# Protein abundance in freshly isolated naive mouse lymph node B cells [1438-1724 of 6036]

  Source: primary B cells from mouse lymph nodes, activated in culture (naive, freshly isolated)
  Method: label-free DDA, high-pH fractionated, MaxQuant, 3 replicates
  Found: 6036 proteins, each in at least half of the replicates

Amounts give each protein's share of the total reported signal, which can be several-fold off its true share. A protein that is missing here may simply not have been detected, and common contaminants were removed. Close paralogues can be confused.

PDZ and LIM domain protein 5 (Pdlim5): 76 ppm; Carbonic anhydrase 2 (Ca2): 76 ppm; Mitochondrial import receptor subunit TOM40 homolog (Tomm40): 76 ppm; Ribosome biogenesis protein BRX1 homolog (Brix1): 76 ppm; NADH dehydrogenase [ubiquinone] 1 alpha subcomplex subunit 13 (Ndufa13): 76 ppm; Protein DDI1 homolog 2 (Ddi2): 76 ppm; Rho guanine nucleotide exchange factor 18 (Arhgef18): 76 ppm; Coiled-coil and C2 domain-containing protein 1B (Cc2d1b): 76 ppm; Testin (Tes): 75 ppm; X-ray repair cross-complementing protein 5 (Xrcc5): 75 ppm; Hydroxymethylglutaryl-CoA lyase, mitochondrial (Hmgcl): 75 ppm; Ribose-phosphate pyrophosphokinase 1 (Prps1): 75 ppm; ATPase family AAA domain-containing protein 3A (Atad3a): 75 ppm; Aldehyde dehydrogenase family 16 member A1 (Aldh16a1): 75 ppm; Class II histocompatibility antigen, M beta 1 chain (H2-DMb1): 75 ppm; Crooked neck-like protein 1 (Crnkl1): 75 ppm; Cullin-4B (Cul4b): 75 ppm; DNA replication licensing factor MCM6 (Mcm6): 75 ppm; Mucosa-associated lymphoid tissue lymphoma translocation protein 1 homolog (Malt1): 75 ppm; F-BAR and double SH3 domains protein 2 (Fchsd2): 75 ppm; Galactokinase (Galk1): 75 ppm; Brefeldin A-inhibited guanine nucleotide-exchange protein 1 (Arfgef1): 75 ppm; C-Jun-amino-terminal kinase-interacting protein 4 (Spag9): 75 ppm; Transcription initiation factor IIB (Gtf2b): 75 ppm; Cytochrome P450 4F3 (Cyp4f3): 74 ppm.
NADH dehydrogenase [ubiquinone] flavoprotein 2, mitochondrial (Ndufv2): 74 ppm; F-box-like/WD repeat-containing protein TBL1X (Tbl1x): 74 ppm; Pre-mRNA-splicing factor ATP-dependent RNA helicase PRP16 (Dhx38): 74 ppm; GTPase-activating protein and VPS9 domain-containing protein 1 (Gapvd1): 74 ppm; Ras-related protein R-Ras2 (Rras2): 74 ppm; Protein FAM50A (Fam50a): 74 ppm; Peptidyl-prolyl cis-trans isomerase-like 4 (Ppil4): 74 ppm; Cytoplasmic dynein 1 intermediate chain 2 (Dync1i2): 74 ppm; RNA-binding protein 12 (Rbm12): 74 ppm; Serine/threonine-protein kinase 26 (Stk26): 74 ppm; Sideroflexin-1 (Sfxn1): 74 ppm; Apoptosis-associated speck-like protein containing a CARD (Pycard): 74 ppm; T-lymphocyte surface antigen Ly-9 (Ly9): 73 ppm; Propionyl-CoA carboxylase alpha chain, mitochondrial (Pcca): 73 ppm; AP-3 complex subunit delta-1 (Ap3d1): 73 ppm; COP9 signalosome complex subunit 6 (Cops6): 73 ppm; Emerin (Emd): 73 ppm; E3 ubiquitin-protein ligase ARIH1 (Arih1): 73 ppm; CWF19-like protein 1 (Cwf19l1): 73 ppm; Tumor protein p53-inducible protein 11 (Trp53i11): 73 ppm; Phosphomannomutase 2 (Pmm2): 73 ppm; Protein transport protein Sec61 subunit beta (Sec61b): 73 ppm; S-adenosylhomocysteine hydrolase-like protein 1 (Ahcyl1): 72 ppm; Transcription factor BTF3 (Btf3): 72 ppm; Cytochrome b-245 light chain (Cyba): 72 ppm.
Serine/arginine-rich splicing factor 9 (Srsf9): 72 ppm; AT-rich interactive domain-containing protein 1B (Arid1b): 72 ppm; Scaffold protein ILK (Ilk): 72 ppm; Nucleolysin TIAR (Tial1): 72 ppm; Proteasome subunit beta type-7 (Psmb7): 72 ppm; Interferon regulatory factor 8 (Irf8): 72 ppm; Peroxisomal multifunctional enzyme type 2 (Hsd17b4): 72 ppm; Transcription elongation factor SPT4-B (Supt4h1b/Supt4h1a): 72 ppm; Cleavage stimulation factor subunit 3 (Cstf3): 72 ppm; Solute carrier family 4 (anion exchanger), member 1, adaptor protein (Slc4a1ap): 72 ppm; Atlastin-3 (Atl3): 72 ppm; Developmentally-regulated GTP-binding protein 1 (Drg1): 72 ppm; Prostaglandin reductase-3 (Ptgr3): 72 ppm; Programmed cell death protein 6 (Pdcd6): 71 ppm; Vinculin (Vcl): 71 ppm; Glucosamine-6-phosphate deaminase 1 (Gnpda1): 71 ppm; Kynurenine 3-monooxygenase (Kmo): 71 ppm; Pericentrin (Pcnt): 71 ppm; Epidermal growth factor receptor substrate 15-like 1 (Eps15l1): 71 ppm; Bromodomain-containing protein 2 (Brd2): 71 ppm; Kynureninase (Kynu): 71 ppm; Choline transporter-like protein 2 (Slc44a2): 71 ppm; Proteasome subunit beta type-6 (Psmb6): 71 ppm; DNA polymerase delta subunit 2 (Pold2): 71 ppm; Protein mono-ADP-ribosyltransferase PARP14 (Parp14): 71 ppm.
Insulin-degrading enzyme (Ide): 71 ppm; Dehydrogenase/reductase SDR family member 4 (Dhrs4): 71 ppm; U6 snRNA-associated Sm-like protein LSm2 (Lsm2): 71 ppm; Serine/threonine-protein kinase 38 (Stk38): 71 ppm; Forkhead box protein P1 (Foxp1): 71 ppm; Glutaredoxin-3 (Glrx3): 70 ppm; Elongin-B (Elob): 70 ppm; Protein THEMIS2 (Themis2): 70 ppm; LIM domain-containing protein 2 (Limd2): 70 ppm; Protein LSM14 homolog A (Lsm14a): 70 ppm; Xaa-Pro aminopeptidase 1 (Xpnpep1): 70 ppm; Nucleobindin-1 (Nucb1): 70 ppm; Mitotic deacetylase associated SANT domain protein (Mideas): 70 ppm; Echinoderm microtubule-associated protein-like 2 (Eml2): 70 ppm; DNA mismatch repair protein Msh6 (Msh6): 70 ppm; 26S proteasome non-ATPase regulatory subunit 9 (Psmd9): 70 ppm; Annexin A4 (Anxa4): 70 ppm; PH-interacting protein (Phip): 70 ppm; Very-long-chain enoyl-CoA reductase (Tecr): 70 ppm; Ras-related protein Rab-5B (Rab5b): 69 ppm; Telomerase RNA component interacting RNase (Trir): 69 ppm; mRNA export factor (Rae1): 69 ppm; NADH dehydrogenase [ubiquinone] iron-sulfur protein 6, mitochondrial (Ndufs6): 69 ppm; Coatomer subunit epsilon (Cope): 69 ppm; Large ribosomal subunit protein eL36 (Rpl36): 69 ppm.
Replication protein A 32 kDa subunit (Rpa2): 69 ppm; Pre-mRNA-splicing factor 38B (Prpf38b): 69 ppm; Mesencephalic astrocyte-derived neurotrophic factor (Manf): 69 ppm; Spermine synthase (Sms): 69 ppm; Protein ELYS (Ahctf1): 69 ppm; ETS-related transcription factor Elf-1 (Elf1): 69 ppm; Transcriptional regulator ATRX (Atrx): 69 ppm; Serine/threonine-protein kinase PRP4 homolog (Prp4k): 68 ppm; 5'-AMP-activated protein kinase catalytic subunit alpha-1 (Prkaa1): 68 ppm; Pre-mRNA-splicing factor ATP-dependent RNA helicase DHX16 (Dhx16): 68 ppm; Dolichyl-diphosphooligosaccharide--protein glycosyltransferase subunit STT3B (Stt3b): 68 ppm; FYVE, RhoGEF and PH domain-containing protein 2 (Fgd2): 68 ppm; N-acylneuraminate cytidylyltransferase (Cmas): 68 ppm; E3 ubiquitin-protein ligase RNF114 (Rnf114): 68 ppm; THO complex subunit 2 (Thoc2): 67 ppm; Selenocysteine lyase (Scly): 67 ppm; Adenylyltransferase and sulfurtransferase MOCS3 (Mocs3): 67 ppm; Rho-related GTP-binding protein RhoF (Rhof): 67 ppm; Cyclin-G-associated kinase (Gak): 67 ppm; Exosome complex component RRP43 (Exosc8): 67 ppm; E1A-binding protein p400 (Ep400): 67 ppm; Proteasome adapter and scaffold protein ECM29 (Ecpas): 67 ppm; Isocitrate dehydrogenase [NADP] cytoplasmic (Idh1): 67 ppm; RNA-binding protein 28 (Rbm28): 67 ppm; Peptidyl-prolyl cis-trans isomerase FKBP5 (Fkbp5): 67 ppm.
NEDD8 ultimate buster 1 (Nub1): 67 ppm; Mitogen-activated protein kinase 14 (Mapk14): 67 ppm; Cytochrome b-c1 complex subunit 9 (Uqcr10): 67 ppm; Mitochondrial peptide methionine sulfoxide reductase (Msra): 67 ppm; ATPase GET3 (Get3): 66 ppm; Protein NipSnap homolog 2 (Nipsnap2): 66 ppm; WASH complex subunit 5 (Washc5): 66 ppm; Spliceosome-associated protein CWC15 homolog (Cwc15): 66 ppm; Methylthioribulose-1-phosphate dehydratase (Apip): 66 ppm; Serine/threonine-protein kinase 17B (Stk17b): 66 ppm; MICOS complex subunit Mic27 (Apool): 66 ppm; Protein SEC13 homolog (Sec13): 66 ppm; Serine/threonine-protein kinase Nek9 (Nek9): 65 ppm; Pre-mRNA-processing factor 17 (Cdc40): 65 ppm; Phosphatidylinositol 5-phosphate 4-kinase type-2 beta (Pip4k2b): 65 ppm; Eukaryotic translation initiation factor 2A (Eif2a): 65 ppm; RRP12-like protein (Rrp12): 65 ppm; NAD-dependent protein deacetylase sirtuin-7 (Sirt7): 65 ppm; Eukaryotic translation initiation factor 1 (Eif1): 65 ppm; RNA binding motif protein 6 (Rbm6): 65 ppm; PRA1 family protein 3 (Arl6ip5): 65 ppm; Tubulin-specific chaperone A (Tbca): 65 ppm; Core-binding factor subunit beta (Cbfb): 65 ppm; Protein polybromo-1 (Pbrm1): 65 ppm; Syntaxin-binding protein 2 (Stxbp2): 65 ppm.
COP9 signalosome complex subunit 1 (Gps1): 65 ppm; Rho GTPase-activating protein 31 (Arhgap31): 64 ppm; Importin subunit alpha-3 (Kpna4): 64 ppm; Protein RER1 (Rer1): 64 ppm; Serine/threonine-protein kinase TAO3 (Taok3): 64 ppm; Serine/threonine-protein phosphatase 2A 56 kDa regulatory subunit alpha isoform (Ppp2r5a): 64 ppm; Delta-1-pyrroline-5-carboxylate synthase (Aldh18a1): 64 ppm; p21-activated protein kinase-interacting protein 1 (Pak1ip1): 64 ppm; Myosin light chain 1/3, skeletal muscle isoform (Myl1): 64 ppm; Pyridoxal kinase (Pdxk): 64 ppm; Uridine 5'-monophosphate synthase (Umps): 64 ppm; Poly(A) polymerase alpha (Papola): 64 ppm; Macrophage migration inhibitory factor (Mif): 64 ppm; Mitochondrial fission 1 protein (Fis1): 64 ppm; Zinc finger RNA-binding protein (Zfr): 63 ppm; Nuclear pore complex protein Nup133 (Nup133): 63 ppm; Serine/threonine-protein kinase MARK2 (Mark2): 63 ppm; Aminoacyl tRNA synthase complex-interacting multifunctional protein 1 (Aimp1): 63 ppm; Zinc finger CCCH domain-containing protein 11A (Zc3h11a): 63 ppm; OCIA domain-containing protein 1 (Ociad1): 63 ppm; Arf-GAP with coiled-coil, ANK repeat and PH domain-containing protein 2 (Acap2): 63 ppm; RNA-binding protein 15 (Rbm15): 63 ppm; Large ribosomal subunit protein bL12m (Mrpl12): 63 ppm; ATP-dependent RNA helicase DDX18 (Ddx18): 63 ppm; 2',5'-phosphodiesterase 12 (Pde12): 63 ppm.
Pescadillo homolog (Pes1): 63 ppm; Vacuolar protein sorting-associated protein 52 homolog (Vps52): 63 ppm; Ribosomal RNA small subunit methyltransferase NEP1 (Emg1): 63 ppm; Guanine nucleotide-binding protein subunit alpha-13 (Gna13): 63 ppm; NADPH--cytochrome P450 reductase (Por): 63 ppm; Tumor necrosis factor receptor superfamily member 5 (Cd40): 63 ppm; NADH dehydrogenase [ubiquinone] iron-sulfur protein 8, mitochondrial (Ndufs8): 63 ppm; Protein phosphatase 1 regulatory subunit 21 (Ppp1r21): 63 ppm; Retinoblastoma-binding protein 5 (Rbbp5): 63 ppm; Terminal uridylyltransferase 4 (Tut4): 62 ppm; Transmembrane emp24 domain-containing protein 9 (Tmed9): 62 ppm; Deoxyribose-phosphate aldolase (Dera): 62 ppm; U3 small nucleolar RNA-interacting protein 2 (Rrp9): 62 ppm; COP9 signalosome complex subunit 5 (Cops5): 62 ppm; Heat shock 70 kDa protein 14 (Hspa14): 62 ppm; NADH dehydrogenase [ubiquinone] 1 beta subcomplex subunit 10 (Ndufb10): 62 ppm; Copper transport protein ATOX1 (Atox1): 62 ppm; DNA replication licensing factor MCM7 (Mcm7): 62 ppm; Carnitine O-palmitoyltransferase 2, mitochondrial (Cpt2): 62 ppm; Integrator complex subunit 3 (Ints3): 62 ppm; NADH dehydrogenase [ubiquinone] 1 alpha subcomplex subunit 5 (Ndufa5): 62 ppm; 5'-3' exonuclease PLD4 (Pld4): 62 ppm; DNA replication licensing factor MCM5 (Mcm5): 61 ppm; Activity-dependent neuroprotector homeobox protein (Adnp): 61 ppm; Craniofacial development protein 1 (Cfdp1): 61 ppm.
Exportin-5 (Xpo5): 61 ppm; Cleavage and polyadenylation specificity factor subunit 7 (Cpsf7): 61 ppm; AP-2 complex subunit alpha-2 (Ap2a2): 61 ppm; Elongator complex protein 1 (Elp1): 61 ppm; Nuclear pore complex protein Nup214 (Nup214): 61 ppm; Adenylosuccinate synthetase isozyme 2 (Adss2): 61 ppm; Alpha-tocopherol transfer protein-like (Ttpal): 61 ppm; Myocyte-specific enhancer factor 2C (Mef2c): 61 ppm; Delta-1-pyrroline-5-carboxylate dehydrogenase, mitochondrial (Aldh4a1): 61 ppm; RNA-binding protein 27 (Rbm27): 61 ppm; Lysine-specific histone demethylase 1A (Kdm1a): 61 ppm; Thioredoxin-related transmembrane protein 1 (Tmx1): 61 ppm; Zinc finger protein 62 (Zfp62): 60 ppm; Ubiquitin-like-conjugating enzyme ATG3 (Atg3): 60 ppm; Isoaspartyl peptidase/L-asparaginase (Asrgl1): 60 ppm; NAD(P)H-hydrate epimerase (Naxe): 60 ppm; Neutral alpha-glucosidase C (Ganc): 60 ppm; Nuclear pore complex protein Nup107 (Nup107): 60 ppm; Pre-mRNA-splicing factor RBM22 (Rbm22): 60 ppm; Lambda-crystallin homolog (Cryl1): 60 ppm; Galectin-9 (Lgals9): 60 ppm; Peptidyl-prolyl cis-trans isomerase NIMA-interacting 4 (Pin4): 60 ppm; Glia maturation factor beta (Gmfb): 60 ppm; Mitochondrial import inner membrane translocase subunit TIM50 (Timm50): 60 ppm; Pleckstrin homology domain-containing family O member 2 (Plekho2): 60 ppm.
Histone PARylation factor 1 (Hpf1): 59 ppm; Structural maintenance of chromosomes protein 5 (Smc5): 59 ppm; Eukaryotic translation initiation factor 3 subunit J-A (Eif3j1/Eif3j2): 59 ppm; General transcription factor IIF subunit 1 (Gtf2f1): 59 ppm; Albumin (Alb): 59 ppm; Cold-inducible RNA-binding protein (Cirbp): 59 ppm; Density-regulated protein (Denr): 59 ppm; DNA repair protein RAD50 (Rad50): 59 ppm; Myotrophin (Mtpn): 59 ppm; Cytosol aminopeptidase (Lap3): 59 ppm; DnaJ homolog subfamily B member 1 (Dnajb1): 59 ppm; Protein THEM6 (Them6): 59 ppm; Opioid growth factor receptor (Ogfr): 59 ppm; N-myc-interactor (Nmi): 59 ppm; Bifunctional 3'-phosphoadenosine 5'-phosphosulfate synthase 1 (Papss1): 58 ppm; Retinoid-inducible serine carboxypeptidase (Scpep1): 58 ppm; Replication factor C subunit 5 (Rfc5): 58 ppm; MHC class II regulatory factor RFX1 (Rfx1): 58 ppm; Endoplasmic reticulum transmembrane helix translocase (Atp13a1): 58 ppm; SR-related and CTD-associated factor 8 (Scaf8): 58 ppm; RNA polymerase-associated protein CTR9 homolog (Ctr9): 58 ppm; Microtubule-associated protein 1S (Map1s): 58 ppm; GrpE protein homolog 1, mitochondrial (Grpel1): 58 ppm; Splicing factor 3B subunit 4 (Sf3b4): 58 ppm; U2 small nuclear ribonucleoprotein B'' (Snrpb2): 58 ppm.
Mitochondrial inner membrane m-AAA protease component AFG3L2 (Afg3l2): 58 ppm; Protein phosphatase inhibitor 2 (Ppp1r2): 58 ppm; Leucine-rich repeat and calponin homology domain-containing protein 4 (Lrch4): 58 ppm; Voltage-gated monoatomic cation channel TMEM109 (Tmem109): 57 ppm; Actin-related protein 2/3 complex subunit 1A (Arpc1a): 57 ppm; Integrator complex subunit 1 (Ints1): 57 ppm; Extended synaptotagmin-2 (Esyt2): 57 ppm; Phosphatidylinositol 3-kinase catalytic subunit type 3 (Pik3c3): 57 ppm; Protein tyrosine phosphatase type IVA 2 (Ptp4a2): 57 ppm; Phosphatidylinositol 3-kinase regulatory subunit alpha (Pik3r1): 57 ppm; Signal peptide peptidase (Hm13): 57 ppm; Nuclear cap-binding protein subunit 3 (Ncbp3): 57 ppm; Histone H2A type 2-A (Hist2h2aa1/H2ac20): 57 ppm; Exosome complex component CSL4 (Exosc1): 57 ppm; Replication factor C subunit 2 (Rfc2): 57 ppm; Alpha-ketoglutarate dehydrogenase component 4 (Kgd4): 57 ppm; Tyrosine-protein kinase Blk (Blk): 57 ppm; cAMP-regulated phosphoprotein 19 (Arpp19): 57 ppm; Vesicle transport through interaction with t-SNAREs homolog 1B (Vti1b): 57 ppm; Biorientation of chromosomes in cell division protein 1-like 1 (Bod1l): 57 ppm; Transcription factor Sp1 (Sp1): 57 ppm; Casein kinase II subunit alpha' (Csnk2a2): 57 ppm; DCC-interacting protein 13-alpha (Appl1): 57 ppm; Inositol 1,4,5-trisphosphate-gated calcium channel ITPR2 (Itpr2): 56 ppm; Exosome complex component RRP40 (Exosc3): 56 ppm.
Zinc finger, MYND-type containing 8 (Zmynd8): 56 ppm; DNA fragmentation factor subunit beta (Dffb): 56 ppm; Microfibrillar-associated protein 1B (Mfap1b/Mfap1a): 56 ppm; DENN domain-containing protein 4B (Dennd4b): 56 ppm; Glutamine--fructose-6-phosphate aminotransferase [isomerizing] 1 (Gfpt1): 56 ppm; ADP-dependent glucokinase (Adpgk): 56 ppm; Glutathione S-transferase theta-2 (Gstt2): 56 ppm; Transmembrane 9 superfamily member 3 (Tm9sf3): 56 ppm; Argininosuccinate synthase (Ass1): 55 ppm; Delta-aminolevulinic acid dehydratase (Alad): 55 ppm; Mitochondrial import inner membrane translocase subunit TIM44 (Timm44): 55 ppm; Regulation of nuclear pre-mRNA domain-containing protein 2 (Rprd2): 55 ppm.